== ATP synthase F(1) complex catalytic subunit beta, mitochondrial (Atp5f1b) in Rattus norvegicus ==

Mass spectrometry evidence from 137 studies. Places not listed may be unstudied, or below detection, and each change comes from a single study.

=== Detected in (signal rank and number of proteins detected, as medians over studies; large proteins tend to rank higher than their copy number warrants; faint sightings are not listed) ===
heart ventricle | rank 3 of 2100 (1 study)
kidney tubules | rank 5 of 5900 (1 study)
cardiomyocytes | rank 4 of 3500 (4 studies, 1 to 24)
visual cortex | rank 3 of 1900 (1 study)
medial amygdala | rank 5 of 4500 (1 study)
glomerulus | rank 6 of 6200 (1 study)
INS-1 cells | rank 6 of 5000 (1 study)
kidney | rank 6 of 4000 (6 studies, 3 to 16)
atrial cardiomyocytes | rank 7 of 4400 (1 study)
heart | rank 6 of 2100 (14 studies, middle half 4 to 10)
primitive heart tube | rank 12 of 7100 (1 study)
spinal dorsal horn | rank 6 of 1700 (1 study)
Sertoli cells | rank 10 of 4400 (1 study)
cochlea | rank 7 of 2000 (1 study)
heart left ventricle | rank 10 of 3000 (6 studies, 3 to 12)
right ventricle | rank 6 of 1000 (1 study)
NR8383 macrophages | rank 7 of 1300 (1 study)
lateral septum | rank 12 of 3800 (1 study)
cerebellar white matter | rank 14 of 4900 (1 study)
cerebellum molecular layer | rank 15 of 5100 (1 study)
frontal cortex | rank 16 of 5800 (2 studies, 7 to 25)
heart primordium | rank 19 of 7200 (1 study)
neocortex | rank 13 of 3300 (1 study)
cortical neurons | rank 16 of 4700 (1 study)
hippocampus | rank 15 of 4000 (11 studies, middle half 12 to 23)
thymus | rank 16 of 3800 (1 study)
brain | rank 15 of 3000 (8 studies, middle half 11 to 20)
INS-1E cells | rank 24 of 6300 (2 studies, 21 to 27)
submandibular gland | rank 21 of 4700 (1 study)
cardiomyocyte-neuron co-culture | rank 16 of 2500 (1 study)
ovary | rank 16 of 2400 (1 study)
liver | rank 20 of 3300 (13 studies, middle half 7 to 24)
RCS cells | rank 21 of 3400 (1 study)
cultured neuronal cells | rank 29 of 6300 (1 study)
primary hepatocytes | rank 17 of 2200 (1 study)
spinal cord | rank 28 of 5500 (4 studies, 21 to 39)
nucleus accumbens | rank 29 of 5900 (2 studies, 12 to 46)
neurointermediate lobe of pituitary | rank 34 of 7400 (2 studies, 32 to 37)
prostate | rank 25 of 3900 (1 study)
spermatocytes | rank 29 of 4300 (1 study)
colon | rank 19 of 1800 (1 study)
trigeminal ganglion | rank 31 of 4800 (1 study)
NR8383 cells | rank 32 of 3700 (2 studies, 10 to 54)
INS-1 832/13 cells | rank 31 of 3200 (1 study)
oligodendrocyte precursor cells | rank 35 of 3400 (1 study)
C6 cells | rank 20 of 1100 (2 studies, 18 to 22)
skeletal muscle | rank 32 of 2600 (2 studies, 26 to 37)
plantaris muscle | rank 21 of 1100 (1 study)
liver microtissues | rank 19 of 880 (1 study)
bone marrow mesenchymal stromal cells | rank 56 of 7300 (1 study)
muscle | rank 25 of 1400 (1 study)
spermatids | rank 43 of 4200 (1 study)
astrocytes | rank 32 of 2200 (2 studies, 24 to 40)
cardiac fibroblasts | rank 36 of 2800 (1 study)
lung | rank 50 of 5100 (3 studies, 31 to 160)
periodontal ligament | rank 10 of 190 (1 study)
ependymal cells | rank 26 of 1100 (1 study)
gastrocnemius muscle | rank 18 of 400 (1 study)
testis | rank 54 of 3000 (4 studies, 30 to 84)
tibialis anterior muscle | rank 27 of 640 (1 study)
medial prefrontal cortex | rank 80 of 4500 (1 study)
cerebral cortex | rank 81 of 3900 (1 study)
retina | rank 36 of 520 (2 studies, 19 to 53)
biotube graft | rank 83 of 1600 (1 study)
spleen | rank 120 of 2600 (1 study)
tendon | rank 44 of 220 (1 study)
skin | rank 110 of 780 (1 study)
bronchoalveolar lavage fluid | rank 170 of 470 (1 study)
blood | rank 410 of 1400 (1 study)
cerebrospinal fluid | rank 400 of 990 (1 study)
saliva | rank 250 of 360 (1 study)
PC12 cells | rank 880 of 3700 (2 studies, 53 to 1700)
urine | rank 1100 of 1900 (1 study)

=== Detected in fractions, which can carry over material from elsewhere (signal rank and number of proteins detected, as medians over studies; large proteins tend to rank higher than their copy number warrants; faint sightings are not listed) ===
hippocampus, synaptosomes | rank 1 of 2100 (1 study)
heart, mitochondria | rank 1 of 790 (1 study)
right ventricle, mitochondria | rank 2 of 2500 (1 study)
INS-1E cells, membranes | rank 4 of 9300 (1 study)
striatum, membranes | rank 3 of 2400 (1 study)
liver, microsomes | rank 5 of 5400 (1 study)
kidney, mitochondria | rank 2 of 810 (1 study)
prefrontal cortex, synaptosomes | rank 4 of 1800 (1 study)
prefrontal cortex, cytosol | rank 4 of 1200 (2 studies)
cultured neurons, membranes | rank 6 of 2300 (1 study)
frontal cortex, synaptosomes | rank 12 of 6700 (1 study)
hippocampus, synaptoneurosomes | rank 11 of 3800 (1 study)
cardiomyocytes, membranes and myofilaments | rank 13 of 1500 (1 study)
prefrontal cortex, synaptosol | rank 10 of 850 (1 study)
prefrontal cortex, non-synaptic mitochondria | rank 12 of 960 (1 study)
outer renal cortex, depleted of abundant proteins | rank 20 of 1500 (1 study)
INS-1E cells, nucleus | rank 92 of 9300 (1 study)
spleen, extracellular matrix extract | rank 25 of 480 (1 study)
forebrain, postsynaptic density lattice | rank 25 of 360 (1 study)
juxtamedullary renal cortex, depleted of abundant proteins | rank 53 of 1500 (1 study)
cultured neuronal cells, culture medium | rank 100 of 2900 (1 study)
neonatal ventricular myocytes, culture medium | rank 110 of 620 (1 study)
spermatids, manchette | rank 180 of 1700 (1 study)
urine, extracellular vesicles | rank 100 of 410 (1 study)
cortical neurons, cell surface | rank 160 of 830 (1 study)
PC12 cells, culture medium | rank 240 of 1600 (2 studies, 64 to 420)
primary hepatocytes, culture medium | rank 190 of 720 (1 study)

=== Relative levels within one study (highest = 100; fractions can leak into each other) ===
heart 100, skeletal muscle 60, kidney 33, brain 29, down to lung 5
kidney 100, skeletal muscle 76, testis 18, lung 12
kidney 100, brain 79, liver 66, testis 28
fractions of INS-1E cells: membranes 100, whole 44, nucleus 29, cytoplasm 1

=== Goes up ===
ATG5 knockout vs wild type [rat PC12 cells (total cell lysate)]: 2-fold (n=3)

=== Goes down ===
VAMP7 knockout vs wild type [secreted proteins in the culture medium of rat PC12 cells]: 9.2-fold (n=3)

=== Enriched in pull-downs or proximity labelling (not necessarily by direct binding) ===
Tent5a wild-type pull-down vs uninduced control pull-down [anti-HA pull-downs from rat INS-1E cells]: 5.5-fold (n=4)
catalytically inactive Tent5a M1 pull-down vs uninduced control pull-down [anti-HA pull-downs from rat INS-1E cells]: 6.7-fold (n=4)
PDE2A2-mCherry pull-down vs mCherry alone [RFP-Trap pull-downs from neonatal rat ventricular myocytes]: 2.5-fold (n=3)
PDE3A1-mCherry pull-down vs mCherry alone [RFP-Trap pull-downs from neonatal rat ventricular myocytes]: 4.8-fold (n=3)

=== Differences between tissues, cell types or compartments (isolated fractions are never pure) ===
outer fraction vs inner fraction [decellularized extracellular matrix from adult Sprague-Dawley rat adrenal cortex]: 8.2-fold lower (n=6)
cardiac fibroblasts vs cardiomyocytes [Rattus norvegicus]: 3.7-fold lower (n=3)
cytoplasm vs total lysate [Rattus norvegicus INS-1E cells]: 110-fold lower (n=3)
membrane fraction vs total lysate [Rattus norvegicus INS-1E cells]: 1.8-fold higher (n=3)
nucleus vs total lysate [Rattus norvegicus INS-1E cells]: 1.5-fold lower (n=3)
kidney vs lung [Rattus norvegicus]: 6.9-fold higher (n=8, technical repeats)
tubules vs glomeruli, after ex vivo perifusion [Rattus norvegicus]: 1.8-fold higher (n=3)
lung vs kidney [Rattus norvegicus]: 8.5-fold lower (n=4)
skeletal muscle vs liver, both fresh frozen [Rattus norvegicus]: 3.2-fold higher (n=4)
testis vs liver, both fresh frozen [Rattus norvegicus]: 2.8-fold lower (n=4)
testis vs kidney [Rattus norvegicus]: 5.3-fold lower (n=4)
testis vs liver [Rattus norvegicus]: 2.3-fold lower (n=3)